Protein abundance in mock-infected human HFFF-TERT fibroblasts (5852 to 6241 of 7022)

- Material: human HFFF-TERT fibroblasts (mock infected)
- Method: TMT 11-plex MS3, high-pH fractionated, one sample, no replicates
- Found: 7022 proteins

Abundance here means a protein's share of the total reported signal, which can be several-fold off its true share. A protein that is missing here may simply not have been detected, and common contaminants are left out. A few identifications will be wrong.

NDUFA3 (NADH dehydrogenase [ubiquinone] 1 alpha subcomplex subunit 3): 17 ppm; RDH13 (Retinol dehydrogenase 13): 17 ppm; NEB (Nebulin): 17 ppm; POLR3C (DNA-directed RNA polymerase III subunit RPC3): 17 ppm; PTGES (Prostaglandin E synthase): 17 ppm; METTL5 (rRNA N(6)-adenosine-methyltransferase METTL5): 17 ppm; PWWP2A (PWWP domain-containing protein 2A): 17 ppm; ADAM15 (Disintegrin and metalloproteinase domain-containing protein 15): 17 ppm; ZNF131 (Zinc finger protein 131): 17 ppm; ADARB1 (Double-stranded RNA-specific editase 1): 17 ppm; LIN7A (Protein lin-7 homolog A): 17 ppm; ING2 (Inhibitor of growth protein 2): 17 ppm; FAM76A (Protein FAM76A): 17 ppm; SSBP3 (Single-stranded DNA-binding protein 3): 17 ppm; E2F3 (Transcription factor E2F3): 17 ppm; MRNIP (MRN complex-interacting protein): 17 ppm; LAMTOR2 (Ragulator complex protein LAMTOR2): 17 ppm.
EIF4EBP2 (Eukaryotic translation initiation factor 4E-binding protein 2): 17 ppm; GPN3 (GPN-loop GTPase 3): 17 ppm; PTGR2 (Prostaglandin reductase 2): 17 ppm; DGKD (Diacylglycerol kinase delta): 17 ppm; ZFP36L2 (mRNA decay activator protein ZFP36L2): 17 ppm; DNASE1L1 (Deoxyribonuclease-1-like 1): 17 ppm; POSTN (Periostin): 17 ppm; LSM8 (U6 snRNA-associated Sm-like protein LSm8): 17 ppm; PPP1R12B (Protein phosphatase 1 regulatory subunit 12B): 17 ppm; DENND2A (DENN domain-containing protein 2A): 17 ppm; KMT2C (Histone-lysine N-methyltransferase 2C): 17 ppm; CCSER2 (Serine-rich coiled-coil domain-containing protein 2): 17 ppm; ZNHIT2 (Zinc finger HIT domain-containing protein 2): 17 ppm; MPHOSPH9 (M-phase phosphoprotein 9): 17 ppm; DIP2C (Disco-interacting protein 2 homolog C): 16 ppm; QSER1 (Glutamine and serine-rich protein 1): 16 ppm; MARF1 (Meiosis regulator and mRNA stability factor 1): 16 ppm.
GPRASP2 (G-protein coupled receptor-associated sorting protein 2): 16 ppm; TBC1D20 (TBC1 domain family member 20): 16 ppm; C1GALT1 (Glycoprotein-N-acetylgalactosamine 3-beta-galactosyltransferase 1): 16 ppm; APBA2 (Amyloid-beta A4 precursor protein-binding family A member 2): 16 ppm; NDUFA11 (NADH dehydrogenase [ubiquinone] 1 alpha subcomplex subunit 11): 16 ppm; LDAF1 (Lipid droplet assembly factor 1): 16 ppm; PBX1 (Pre-B-cell leukemia transcription factor 1): 16 ppm; MED13L (Mediator of RNA polymerase II transcription subunit 13-like): 16 ppm; MTG1 (Mitochondrial ribosome-associated GTPase 1): 16 ppm; CHD7 (Chromodomain-helicase-DNA-binding protein 7): 16 ppm; EXT1 (Exostosin-1): 16 ppm; CYB5R4 (Cytochrome b5 reductase 4): 16 ppm; SLC30A6 (Zinc transporter 6): 16 ppm; CDCA2 (Cell division cycle-associated protein 2): 16 ppm; NUDT2 (Bis(5'-nucleosyl)-tetraphosphatase [asymmetrical]): 16 ppm; GAS2L3 (GAS2-like protein 3): 16 ppm; MRPL34 (Large ribosomal subunit protein bL34m): 16 ppm.
ATP7A (Copper-transporting ATPase 1): 16 ppm; SP110 (Sp110 nuclear body protein): 16 ppm; ZNF407 (Zinc finger protein 407): 16 ppm; THBS3 (Thrombospondin-3): 16 ppm; MROH1 (Maestro heat-like repeat-containing protein family member 1): 16 ppm; NLRP1 (NACHT, LRR and PYD domains-containing protein 1): 16 ppm; RHOT1 (Mitochondrial Rho GTPase 1): 16 ppm; C1orf122 (Uncharacterized protein C1orf122): 16 ppm; CRISPLD2 (Cysteine-rich secretory protein LCCL domain-containing 2): 16 ppm; PLSCR1 (Phospholipid scramblase 1): 16 ppm; GPATCH2L (G patch domain-containing protein 2-like): 16 ppm; GTF3A (Transcription factor IIIA): 16 ppm; UQCC1 (Ubiquinol-cytochrome c reductase complex assembly factor 1): 16 ppm; MYADM (Myeloid-associated differentiation marker): 16 ppm; CDS2 (Phosphatidate cytidylyltransferase 2): 16 ppm; MPZL1 (Myelin protein zero-like protein 1): 16 ppm; PDE6D (Retinal rod rhodopsin-sensitive cGMP 3',5'-cyclic phosphodiesterase subunit delta): 16 ppm.
EDRF1 (Erythroid differentiation-related factor 1): 16 ppm; UBTD2 (Ubiquitin domain-containing protein 2): 16 ppm; PHETA2 (Sesquipedalian-2): 16 ppm; ST7 (Suppressor of tumorigenicity 7 protein): 16 ppm; TARS2 (Threonine--tRNA ligase, mitochondrial): 16 ppm; SIRT6 (NAD-dependent protein deacylase sirtuin-6): 16 ppm; TK2 (Thymidine kinase 2, mitochondrial): 16 ppm; PODXL (Podocalyxin): 16 ppm; PI4K2B (Phosphatidylinositol 4-kinase type 2-beta): 16 ppm; DYNC2H1 (Cytoplasmic dynein 2 heavy chain 1): 16 ppm; SLC26A6 (Solute carrier family 26 member 6): 16 ppm; TCHP (Trichoplein keratin filament-binding protein): 16 ppm; KIF16B (Kinesin-like protein KIF16B): 16 ppm; AFF1 (AF4/FMR2 family member 1): 16 ppm; EARS2 (Nondiscriminating glutamyl-tRNA synthetase EARS2, mitochondrial): 16 ppm; CMSS1 (Protein CMSS1): 16 ppm; POLE3 (DNA polymerase epsilon subunit 3): 16 ppm.
SIPA1L2 (Signal-induced proliferation-associated 1-like protein 2): 16 ppm; IGF2 (Insulin-like growth factor 2): 16 ppm; MTARC2 (Mitochondrial amidoxime reducing component 2): 16 ppm; APPBP2 (Amyloid protein-binding protein 2): 16 ppm; ROBO2 (Roundabout homolog 2): 16 ppm; R3HCC1L (Coiled-coil domain-containing protein R3HCC1L): 16 ppm; ANAPC13 (Anaphase-promoting complex subunit 13): 16 ppm; CEND1 (Cell cycle exit and neuronal differentiation protein 1): 16 ppm; CCDC102B (Coiled-coil domain-containing protein 102B): 16 ppm; WDR19 (WD repeat-containing protein 19): 16 ppm; ALKBH3 (Alpha-ketoglutarate-dependent dioxygenase alkB homolog 3): 16 ppm; PRUNE1 (Exopolyphosphatase PRUNE1): 16 ppm; PLP2 (Proteolipid protein 2): 16 ppm; CFAP298 (Cilia- and flagella-associated protein 298): 16 ppm; PLA2G15 (Lysosomal phospholipase A and acyltransferase): 16 ppm; GAN (Gigaxonin): 16 ppm; FAM98C (Protein FAM98C): 16 ppm.
RYBP (RING1 and YY1-binding protein): 16 ppm; NCKIPSD (NCK-interacting protein with SH3 domain): 16 ppm; HSCB (Iron-sulfur cluster co-chaperone protein HscB): 16 ppm; LIMK1 (LIM domain kinase 1): 16 ppm; IFT140 (Intraflagellar transport protein 140 homolog): 16 ppm; TMA7 (Translation machinery-associated protein 7): 16 ppm; MBOAT2 (Membrane-bound glycerophospholipid O-acyltransferase 2): 16 ppm; PPP1R14B (Protein phosphatase 1 regulatory subunit 14B): 16 ppm; CCDC82 (Coiled-coil domain-containing protein 82): 16 ppm; CCDC85A (Coiled-coil domain-containing protein 85A): 16 ppm; SGIP1 (SH3-containing GRB2-like protein 3-interacting protein 1): 16 ppm; VMA12 (Vacuolar ATPase assembly protein VMA12): 16 ppm; ADAMTS4 (A disintegrin and metalloproteinase with thrombospondin motifs 4): 16 ppm; PDCD2 (Programmed cell death protein 2): 15 ppm; IRS2 (Insulin receptor substrate 2): 15 ppm; BRAT1 (Integrator complex assembly factor BRAT1): 15 ppm; C1R (Complement C1r subcomponent): 15 ppm.
MTHFSD (Methenyltetrahydrofolate synthase domain-containing protein): 15 ppm; HTRA2 (Serine protease HTRA2, mitochondrial): 15 ppm; CHCHD7 (Coiled-coil-helix-coiled-coil-helix domain-containing protein 7): 15 ppm; ANKRD39 (Ankyrin repeat domain-containing protein 39): 15 ppm; COQ9 (Ubiquinone biosynthesis protein COQ9, mitochondrial): 15 ppm; STX16 (Syntaxin-16): 15 ppm; CHST14 (Carbohydrate sulfotransferase 14): 15 ppm; MED7 (Mediator of RNA polymerase II transcription subunit 7): 15 ppm; RBKS (Ribokinase): 15 ppm; FLCN (Folliculin): 15 ppm; KPNA5 (Importin subunit alpha-6): 15 ppm; TNK2 (Activated CDC42 kinase 1): 15 ppm; HAUS7 (HAUS augmin-like complex subunit 7): 15 ppm; HYI (Putative hydroxypyruvate isomerase): 15 ppm; MRPL32 (Large ribosomal subunit protein bL32m): 15 ppm; HLA-E (HLA class I histocompatibility antigen, alpha chain E): 15 ppm; NDUFAF4 (NADH dehydrogenase [ubiquinone] 1 alpha subcomplex assembly factor 4): 15 ppm.
NHSL2 (NHS-like protein 2): 15 ppm; SLC16A7 (Monocarboxylate transporter 2): 15 ppm; ZBTB1 (Zinc finger and BTB domain-containing protein 1): 15 ppm; MARCHF6 (E3 ubiquitin-protein ligase MARCHF6): 15 ppm; SCO1 (Protein SCO1 homolog, mitochondrial): 15 ppm; ARL15 (ADP-ribosylation factor-like protein 15): 15 ppm; COA6 (Cytochrome c oxidase assembly factor 6 homolog): 15 ppm; TAF10 (Transcription initiation factor TFIID subunit 10): 15 ppm; CCDC59 (Thyroid transcription factor 1-associated protein 26): 15 ppm; METTL15 (12S rRNA N(4)-cytidine methyltransferase METTL15): 15 ppm; RC3H1 (Roquin-1): 15 ppm; VEGFC (Vascular endothelial growth factor C): 15 ppm; ETNK1 (Ethanolamine kinase 1): 15 ppm; ALDH3B1 (Aldehyde dehydrogenase family 3 member B1): 15 ppm; POLG (DNA polymerase subunit gamma-1): 15 ppm; NKAP (NF-kappa-B-activating protein): 15 ppm; TRAF7 (E3 ubiquitin-protein ligase TRAF7): 15 ppm.
TIMM8A (Mitochondrial import inner membrane translocase subunit Tim8 A): 15 ppm; MAST2 (Microtubule-associated serine/threonine-protein kinase 2): 15 ppm; ARNT (Aryl hydrocarbon receptor nuclear translocator): 15 ppm; TMUB1 (Transmembrane and ubiquitin-like domain-containing protein 1): 15 ppm; FAM3A (Protein FAM3A): 15 ppm; SOCS2 (Suppressor of cytokine signaling 2): 15 ppm; C4B (Complement C4-B): 15 ppm; MTERF3 (Transcription termination factor 3, mitochondrial): 15 ppm; ERF (ETS domain-containing transcription factor ERF): 15 ppm; ASH1L (Histone-lysine N-methyltransferase ASH1L): 15 ppm; ISCA2 (Iron-sulfur cluster assembly 2 homolog, mitochondrial): 15 ppm; PTDSS1 (Phosphatidylserine synthase 1): 15 ppm; WDR13 (WD repeat-containing protein 13): 15 ppm; ANAPC10 (Anaphase-promoting complex subunit 10): 15 ppm; LOXL4 (Lysyl oxidase homolog 4): 15 ppm; MRPS21 (Small ribosomal subunit protein bS21m): 15 ppm; RETREG2 (Reticulophagy regulator 2): 15 ppm.
RBMX2 (RNA-binding motif protein, X-linked 2): 15 ppm; SLC9A7 (Sodium/hydrogen exchanger 7): 15 ppm; TTC33 (Tetratricopeptide repeat protein 33): 15 ppm; IP6K1 (Inositol hexakisphosphate kinase 1): 15 ppm; UBAC1 (Ubiquitin-associated domain-containing protein 1): 15 ppm; RALGAPB (Ral GTPase-activating protein subunit beta): 15 ppm; MED28 (Mediator of RNA polymerase II transcription subunit 28): 15 ppm; PTGS2 (Prostaglandin G/H synthase 2): 15 ppm; PARP9 (Protein mono-ADP-ribosyltransferase PARP9): 15 ppm; CCBE1 (Collagen and calcium-binding EGF domain-containing protein 1): 15 ppm; IFIH1 (Interferon-induced helicase C domain-containing protein 1): 15 ppm; HPS6 (BLOC-2 complex member HPS6): 15 ppm; DCAF5 (DDB1- and CUL4-associated factor 5): 15 ppm; RIGI (Antiviral innate immune response receptor RIG-I): 15 ppm; EXOSC6 (Exosome complex component MTR3): 15 ppm; DXO (Decapping and exoribonuclease protein): 15 ppm; COL8A1 (Collagen alpha-1(VIII) chain): 15 ppm.
NUDT18 (8-oxo-dGDP phosphatase NUDT18): 15 ppm; FNBP1L (Formin-binding protein 1-like): 15 ppm; LPCAT4 (Lysophospholipid acyltransferase LPCAT4): 15 ppm; PEX1 (Peroxisomal ATPase PEX1): 15 ppm; PRAF2 (PRA1 family protein 2): 15 ppm; CORO2B (Coronin-2B): 15 ppm; RASSF1 (Ras association domain-containing protein 1): 15 ppm; IRAK1 (Interleukin-1 receptor-associated kinase 1): 15 ppm; PBX2 (Pre-B-cell leukemia transcription factor 2): 15 ppm; RMC1 (Regulator of MON1-CCZ1 complex): 15 ppm; CEP135 (Centrosomal protein of 135 kDa): 14 ppm; KANSL1 (KAT8 regulatory NSL complex subunit 1): 14 ppm; MED27 (Mediator of RNA polymerase II transcription subunit 27): 14 ppm; MAD2L1 (Mitotic spindle assembly checkpoint protein MAD2A): 14 ppm; MAN2C1 (Alpha-mannosidase 2C1): 14 ppm; CCDC102A (Coiled-coil domain-containing protein 102A): 14 ppm; UBN2 (Ubinuclein-2): 14 ppm.
MT-ND1 (NADH-ubiquinone oxidoreductase chain 1): 14 ppm; TMEM65 (Transmembrane protein 65): 14 ppm; ZCCHC7 (Zinc finger CCHC domain-containing protein 7): 14 ppm; FOXO3 (Forkhead box protein O3): 14 ppm; TTC14 (Tetratricopeptide repeat protein 14): 14 ppm; KIAA2013 (Uncharacterized protein KIAA2013): 14 ppm; MRPL47 (Large ribosomal subunit protein uL29m): 14 ppm; NOS1AP (Carboxyl-terminal PDZ ligand of neuronal nitric oxide synthase protein): 14 ppm; CREB3L2 (Cyclic AMP-responsive element-binding protein 3-like protein 2): 14 ppm; BMPR2 (Bone morphogenetic protein receptor type-2): 14 ppm; BET1 (BET1 homolog): 14 ppm; LPCAT1 (Lysophosphatidylcholine acyltransferase 1): 14 ppm; ACAD8 (Isobutyryl-CoA dehydrogenase, mitochondrial): 14 ppm; EEIG1 (Early estrogen-induced gene 1 protein): 14 ppm; CENATAC (Centrosomal AT-AC splicing factor): 14 ppm; DCP1B (mRNA-decapping enzyme 1B): 14 ppm; TADA2B (Transcriptional adapter 2-beta): 14 ppm.
RCAN1 (Calcipressin-1): 14 ppm; GZF1 (GDNF-inducible zinc finger protein 1): 14 ppm; ROR1 (Inactive tyrosine-protein kinase transmembrane receptor ROR1): 14 ppm; CLIP3 (CAP-Gly domain-containing linker protein 3): 14 ppm; MAP4K2 (Mitogen-activated protein kinase kinase kinase kinase 2): 14 ppm; AZI2 (5-azacytidine-induced protein 2): 14 ppm; SFRP1 (Secreted frizzled-related protein 1): 14 ppm; TANC2 (Protein TANC2): 14 ppm; WLS (Protein wntless homolog): 14 ppm; S100A2 (Protein S100-A2): 14 ppm; PDSS2 (All trans-polyprenyl-diphosphate synthase PDSS2): 14 ppm; GREM2 (Gremlin-2): 14 ppm; PITPNM2 (Membrane-associated phosphatidylinositol transfer protein 2): 14 ppm; TMEM109 (Voltage-gated monoatomic cation channel TMEM109): 14 ppm; MEN1 (Menin): 14 ppm; AGTPBP1 (Cytosolic carboxypeptidase 1): 14 ppm; SLC35F6 (Solute carrier family 35 member F6): 14 ppm.
DEPDC5 (GATOR1 complex protein DEPDC5): 14 ppm; GINS4 (DNA replication complex GINS protein SLD5): 14 ppm; PHF11 (PHD finger protein 11): 14 ppm; DGCR8 (Microprocessor complex subunit DGCR8): 14 ppm; DTL (Denticleless protein homolog): 14 ppm; GLIPR1 (Glioma pathogenesis-related protein 1): 14 ppm; PSTPIP2 (Proline-serine-threonine phosphatase-interacting protein 2): 14 ppm; ENTPD5 (Nucleoside diphosphate phosphatase ENTPD5): 14 ppm; FOXRED1 (FAD-dependent oxidoreductase domain-containing protein 1): 14 ppm; SGCE (Epsilon-sarcoglycan): 14 ppm; MTRF1L (Peptide chain release factor 1-like, mitochondrial): 14 ppm; PXDC1 (PX domain-containing protein 1): 14 ppm; LMF1 (Lipase maturation factor 1): 14 ppm; SP4 (Transcription factor Sp4): 14 ppm; MGAT5 (Alpha-1,6-mannosylglycoprotein 6-beta-N-acetylglucosaminyltransferase A): 14 ppm; KCT2 (Keratinocyte-associated transmembrane protein 2): 14 ppm; ABHD2 (Monoacylglycerol lipase ABHD2): 14 ppm.
POC1A (POC1 centriolar protein homolog A): 14 ppm; SLC35E1 (Solute carrier family 35 member E1): 14 ppm; CMTR2 (Cap-specific mRNA (nucleoside-2'-O-)-methyltransferase 2): 14 ppm; WWTR1 (WW domain-containing transcription regulator protein 1): 14 ppm; DSCC1 (Sister chromatid cohesion protein DCC1): 14 ppm; SAYSD1 (SAYSvFN domain-containing protein 1): 14 ppm; HSF1 (Heat shock factor protein 1): 14 ppm; SIRT5 (NAD-dependent protein deacylase sirtuin-5, mitochondrial): 14 ppm; SESN2 (Sestrin-2): 14 ppm; STARD3NL (STARD3 N-terminal-like protein): 14 ppm; PNPLA8 (Calcium-independent phospholipase A2-gamma): 14 ppm; ETV3 (ETS translocation variant 3): 14 ppm; N4BP2 (NEDD4-binding protein 2): 14 ppm; NEPRO (Nucleolus and neural progenitor protein): 14 ppm; APBB2 (Amyloid beta precursor protein binding family B member 2): 14 ppm; HAUS8 (HAUS augmin-like complex subunit 8): 14 ppm; PINX1 (PIN2/TERF1-interacting telomerase inhibitor 1): 14 ppm.
SURF1 (Surfeit locus protein 1): 13 ppm; SLC1A4 (Neutral amino acid transporter A): 13 ppm; LMBRD2 (G-protein coupled receptor-associated protein LMBRD2): 13 ppm; GPR180 (Integral membrane protein GPR180): 13 ppm; AXIN1 (Axin-1): 13 ppm; UBXN8 (UBX domain-containing protein 8): 13 ppm; CLUAP1 (Clusterin-associated protein 1): 13 ppm; TAF5 (Transcription initiation factor TFIID subunit 5): 13 ppm; GRIK2 (Glutamate receptor ionotropic, kainate 2): 13 ppm; MBLAC2 (Acyl-coenzyme A thioesterase MBLAC2): 13 ppm; GNB5 (Guanine nucleotide-binding protein subunit beta-5): 13 ppm; NKIRAS1 (NF-kappa-B inhibitor-interacting Ras-like protein 1): 13 ppm; PTER (N-acetyltaurine hydrolase): 13 ppm; MRRF (Ribosome-recycling factor, mitochondrial): 13 ppm; GRK6 (G protein-coupled receptor kinase 6): 13 ppm; LPIN2 (Phosphatidate phosphatase LPIN2): 13 ppm; ATP6V0A2 (V-type proton ATPase 116 kDa subunit a 2): 13 ppm.
CUEDC1 (CUE domain-containing protein 1): 13 ppm; ZFC3H1 (Zinc finger C3H1 domain-containing protein): 13 ppm; SP2 (Transcription factor Sp2): 13 ppm; POU2F1 (POU domain, class 2, transcription factor 1): 13 ppm; HIC1 (Hypermethylated in cancer 1 protein): 13 ppm; B3GALNT2 (UDP-GalNAc:beta-1,3-N-acetylgalactosaminyltransferase 2): 13 ppm; RNF146 (E3 ubiquitin-protein ligase RNF146): 13 ppm; KIAA0513 (Uncharacterized protein KIAA0513): 13 ppm; PMF1 (Polyamine-modulated factor 1): 13 ppm; DZIP1L (Cilium assembly protein DZIP1L): 13 ppm; ZMAT3 (Zinc finger matrin-type protein 3): 13 ppm; TRAPPC14 (Trafficking protein particle complex subunit 14): 13 ppm; ARFRP1 (ADP-ribosylation factor-related protein 1): 13 ppm; STX6 (Syntaxin-6): 13 ppm; RBL1 (Retinoblastoma-like protein 1): 13 ppm; CIR1 (Corepressor interacting with RBPJ 1): 13 ppm; ULK1 (Serine/threonine-protein kinase ULK1): 13 ppm.
DCAF11 (DDB1- and CUL4-associated factor 11): 13 ppm; PYROXD1 (Pyridine nucleotide-disulfide oxidoreductase domain-containing protein 1): 13 ppm; HAUS3 (HAUS augmin-like complex subunit 3): 13 ppm; FERRY3 (Ferry endosomal RAB5 effector complex subunit 3): 13 ppm; FAR2 (Fatty acyl-CoA reductase 2): 13 ppm; NAT1 (Arylamine N-acetyltransferase 1): 13 ppm; PLCH1 (1-phosphatidylinositol 4,5-bisphosphate phosphodiesterase eta-1): 13 ppm; ERBB4 (Receptor tyrosine-protein kinase erbB-4): 13 ppm; RNF150 (RING finger protein 150): 13 ppm; YPEL5 (Protein yippee-like 5): 13 ppm; CLIP4 (CAP-Gly domain-containing linker protein 4): 13 ppm; TRMT12 (tRNA wybutosine-synthesizing protein 2 homolog): 13 ppm; TMUB2 (Transmembrane and ubiquitin-like domain-containing protein 2): 13 ppm; GGACT (Gamma-glutamylaminecyclotransferase): 13 ppm; DPP7 (Dipeptidyl peptidase 2): 13 ppm; NPHP3 (Nephrocystin-3): 13 ppm; IFT57 (Intraflagellar transport protein 57 homolog): 13 ppm.
RABAC1 (Prenylated Rab acceptor protein 1): 13 ppm; CCNL1 (Cyclin-L1): 13 ppm; SLC30A7 (Zinc transporter 7): 13 ppm; RBMXL3 (RNA-binding motif protein, X-linked-like-3): 13 ppm; PPFIBP2 (Liprin-beta-2): 13 ppm; TOPBP1 (DNA topoisomerase 2-binding protein 1): 13 ppm; HABP2 (Factor VII-activating protease): 13 ppm; NOP10 (H/ACA ribonucleoprotein complex subunit 3): 13 ppm; DKK1 (Dickkopf-related protein 1): 13 ppm; MKX (Homeobox protein Mohawk): 13 ppm; CHFR (E3 ubiquitin-protein ligase CHFR): 13 ppm; GPN1 (GPN-loop GTPase 1): 13 ppm; SUPT7L (STAGA complex 65 subunit gamma): 13 ppm; RFFL (E3 ubiquitin-protein ligase rififylin): 13 ppm; ZNF579 (Zinc finger protein 579): 13 ppm; KAZN (Kazrin): 13 ppm; BAG4 (BAG family molecular chaperone regulator 4): 13 ppm.
R3HCC1 (R3H and coiled-coil domain-containing protein 1): 13 ppm; PTK2B (Protein-tyrosine kinase 2-beta): 13 ppm; CAMKK1 (Calcium/calmodulin-dependent protein kinase kinase 1): 13 ppm; L3MBTL2 (Lethal(3)malignant brain tumor-like protein 2): 13 ppm; ABL2 (Tyrosine-protein kinase ABL2): 13 ppm; GPATCH11 (G patch domain-containing protein 11): 13 ppm; OPLAH (5-oxoprolinase): 13 ppm; ARV1 (Protein ARV1): 13 ppm; NPR2 (Atrial natriuretic peptide receptor 2): 13 ppm; ME3 (NADP-dependent malic enzyme, mitochondrial): 13 ppm; ZC3H12C (Probable ribonuclease ZC3H12C): 13 ppm; TGS1 (Trimethylguanosine synthase): 13 ppm; HEMK2 (Methyltransferase HEMK2): 13 ppm; TIMM17A (Mitochondrial import inner membrane translocase subunit Tim17-A): 13 ppm; ANKS6 (Ankyrin repeat and SAM domain-containing protein 6): 13 ppm; MCC (Colorectal mutant cancer protein): 13 ppm; CDCA5 (Sororin): 13 ppm.
ERCC4 (DNA repair endonuclease XPF): 13 ppm; NTHL1 (Endonuclease III-like protein 1): 13 ppm; CREB5 (Cyclic AMP-responsive element-binding protein 5): 13 ppm; KATNIP (Katanin-interacting protein): 13 ppm; KCNAB2 (Voltage-gated potassium channel subunit beta-2): 12 ppm; MRPL52 (Large ribosomal subunit protein mL52): 12 ppm; KLHDC10 (Kelch domain-containing protein 10): 12 ppm; XYLT1 (Xylosyltransferase 1): 12 ppm; MAN1A1 (Mannosyl-oligosaccharide 1,2-alpha-mannosidase IA): 12 ppm; RWDD4 (RWD domain-containing protein 4): 12 ppm; KALRN (Kalirin): 12 ppm; TFAP2A (Transcription factor AP-2-alpha): 12 ppm; ATP8B2 (Phospholipid-transporting ATPase ID): 12 ppm; VGLL4 (Transcription cofactor vestigial-like protein 4): 12 ppm; RBFOX2 (RNA binding protein fox-1 homolog 2): 12 ppm; SNUPN (Snurportin-1): 12 ppm; CCDC92 (Coiled-coil domain-containing protein 92): 12 ppm.
KLHL42 (Kelch-like protein 42): 12 ppm; TMEM201 (Transmembrane protein 201): 12 ppm; VPS13D (Intermembrane lipid transfer protein VPS13D): 12 ppm; ALKBH8 (tRNA (carboxymethyluridine(34)-5-O)-methyltransferase ALKBH8): 12 ppm; TAF6 (Transcription initiation factor TFIID subunit 6): 12 ppm; FGFR1OP2 (FGFR1 oncogene partner 2): 12 ppm; ZNF219 (Zinc finger protein 219): 12 ppm; GPR108 (Protein GPR108): 12 ppm; MTFR1L (Mitochondrial fission regulator 1-like): 12 ppm; ATF4 (Cyclic AMP-dependent transcription factor ATF-4): 12 ppm; GSKIP (GSK3B-interacting protein): 12 ppm; UBE2G2 (Ubiquitin-conjugating enzyme E2 G2): 12 ppm; MTERF4 (Transcription termination factor 4, mitochondrial): 12 ppm; SCAP (Sterol regulatory element-binding protein cleavage-activating protein): 12 ppm; FOSL1 (Fos-related antigen 1): 12 ppm; DENND6A (Protein DENND6A): 12 ppm.